Title: Methylglyoxal reductase YeaE (yeaE), Escherichia coli

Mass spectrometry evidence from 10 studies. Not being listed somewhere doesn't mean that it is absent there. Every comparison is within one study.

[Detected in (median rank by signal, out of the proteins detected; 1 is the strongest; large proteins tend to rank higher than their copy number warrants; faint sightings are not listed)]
• cultured cells | no. 1100 of 2200 (8 studies, middle half 1100 to 1500)
• biofilm | no. 1300 of 2400 (1 study)

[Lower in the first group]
• uropathogenic Escherichia coli CFT073 cells grown in MOPS glucose minimal medium; fur deletion vs wild type, anaerobic growth: 2.3-fold (n=3)